Title: XP_020941824.1 – myosin-11, Sus scrofa

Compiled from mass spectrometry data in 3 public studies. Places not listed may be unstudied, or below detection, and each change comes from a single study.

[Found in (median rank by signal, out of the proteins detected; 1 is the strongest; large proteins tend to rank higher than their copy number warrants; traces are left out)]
muscle satellite cells: #860 of 2700 (1 study)
biceps femoris muscle: #580 of 910 (1 study)
skeletal muscle (thigh): #1000 of 1700 (1 study)
skeletal muscle (upper arm): #1000 of 1600 (1 study)
heart: #1000 of 1700 (1 study)
skeletal muscle: #1300 of 2100 (1 study)